Title: Abtb3 Ankyrin repeat- and BTB/POZ domain-containing protein 3 in Mus musculus [Q6GQW0]

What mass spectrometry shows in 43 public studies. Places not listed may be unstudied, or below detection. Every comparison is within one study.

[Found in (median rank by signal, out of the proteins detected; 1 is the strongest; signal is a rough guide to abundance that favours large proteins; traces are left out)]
cortical thymic epithelial cells: no. 770 of 2900 (1 study)
thalamus: no. 2600 of 8800 (1 study)
midbrain: no. 2400 of 5100 (1 study)
hypothalamus: no. 3000 of 6300 (5 studies, 860 to 4300)
cerebellum: no. 3200 of 6700 (4 studies, 2400 to 3600)
heart: no. 3100 of 5500 (2 studies, 1700 to 4400)
striatum: no. 3400 of 6500 (3 studies, 3100 to 4300)
kidney: no. 4500 of 11000 (1 study)
thymus: no. 3900 of 8000 (1 study)
CD8+ T cells: no. 3600 of 6500 (1 study)
cerebral cortex: no. 4000 of 7000 (3 studies, 3300 to 4700)
brain: no. 4100 of 6900 (13 studies, middle half 3800 to 4400)
hippocampus: no. 4100 of 6700 (3 studies, 3700 to 4600)
forearm bone: no. 4400 of 6400 (1 study)
primary neurons: no. 5300 of 9200 (1 study)
prefrontal cortex: no. 4500 of 6400 (1 study)
cortical neurons: no. 4600 of 6900 (1 study)
MIN6 cells: no. 5500 of 8300 (1 study)

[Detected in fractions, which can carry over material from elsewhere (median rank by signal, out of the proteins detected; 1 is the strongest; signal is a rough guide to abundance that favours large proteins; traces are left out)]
striatum, synaptic membranes: no. 590 of 3000 (1 study)
retina, membranes: no. 900 of 4200 (1 study)
prefrontal cortex, synaptic membranes: no. 830 of 3100 (1 study)

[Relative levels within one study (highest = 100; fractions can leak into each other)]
heart 100, brain 58
tectum 100, cerebellum 88, striatum 80, frontal cortex 60, down to olfactory bulb 26

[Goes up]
Elp3 knockout vs control, both DMSO — mouse EPP2 pancreatic cancer cells with doxycycline-induced Cas9 — 1.9x (n=5)
50 nM rapamycin (40 h) vs DMSO in control cells — mouse EPP2 pancreatic cancer cells with doxycycline-induced Cas9 — 1.7x (n=5)
Ctu1 knockout vs control, both with 50 nM rapamycin — mouse EPP2 pancreatic cancer cells with doxycycline-induced Cas9 — 1.7x (n=5)
Elp3 knockout vs control, both with 50 nM rapamycin — mouse EPP2 pancreatic cancer cells with doxycycline-induced Cas9 — 1.9x (n=5); this study has 2 more such comparisons

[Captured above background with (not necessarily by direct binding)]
PSD95 intrabody-TurboID vs control TurboID, wild-type mice, 1 month — biotinylated proteins captured from hippocampal CA1 pyramidal neurons of mice — 9.4x (n=4)
PSD95 intrabody-TurboID vs control TurboID, AppNL-G-F mice, 1 month — biotinylated proteins captured from hippocampal CA1 pyramidal neurons of mice — 5.6x (n=4)
PSD95 intrabody-TurboID vs control TurboID, wild-type mice, 6 months — biotinylated proteins captured from hippocampal CA1 pyramidal neurons of mice — 7.3x (n=4)
PSD95 intrabody-TurboID vs control TurboID, AppNL-G-F mice, 6 months — biotinylated proteins captured from hippocampal CA1 pyramidal neurons of mice — 8.4x (n=4); this study has 4 more such comparisons
anti-DDX41 pull-down from wild-type vs IgG control pull-down — anti-DDX41 or IgG immunoprecipitates from mouse retina — 3.4x (n=4)

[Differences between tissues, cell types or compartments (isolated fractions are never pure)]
cTECs vs mTECs — Mus musculus — 1.5x higher (n=3)
kidney vs brain — Mus musculus — 1.7x lower (n=2)
liver vs brain — Mus musculus — 1.7x lower (n=2)
exosomes vs parental cell lysate — Mus musculus T-cell blasts — 15x higher (n=3)